Homo sapiens RGS2 (Regulator of G-protein signaling 2) [P41220]

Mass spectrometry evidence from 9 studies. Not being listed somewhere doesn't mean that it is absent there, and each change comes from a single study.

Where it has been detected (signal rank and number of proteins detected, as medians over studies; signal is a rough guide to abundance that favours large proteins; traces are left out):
  MD55A3 cells	#1600 of 7700 (1 study)
  neutrophils	#2300 of 5000 (1 study)
  22Rv1 cells	#3400 of 7300 (1 study)
  blood neutrophils	#3200 of 5000 (1 study)

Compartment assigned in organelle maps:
  nucleus	NCI-H2009 cells

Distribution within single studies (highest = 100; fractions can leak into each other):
  SEM cells 100, MN-60 cells 36, COG-LL-402h cells 35, MHH-CALL-3 cells 33, down to Jurkat cells 4

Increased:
  human IMR90 lung fibroblasts; 8 uM Bortezomib (4 h) vs untreated, proliferative cells: quantified only in Prolif. + Bortezomib (n=4)
  human IMR90 lung fibroblasts; 8 uM Bortezomib (4 h) vs untreated, senescent cells: quantified only in Senescent + Bortezomib (n=4)

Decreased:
  human A549 lung epithelial cells; A. baumannii outer membrane vesicles (100 μg/ml, 3 h) vs PBS: 7.3× (n=5)
  human MD55A3 melanoma cells; IFNγ (250 U/ml, 48 h) vs untreated: 6.3× (n=2)
  human MEL202 R625G-DEG (SF3B1 revertant, degron knock-in) uveal melanoma cells; talazoparib (50 nM, 48 h) vs DMSO: 1.5× (n=2)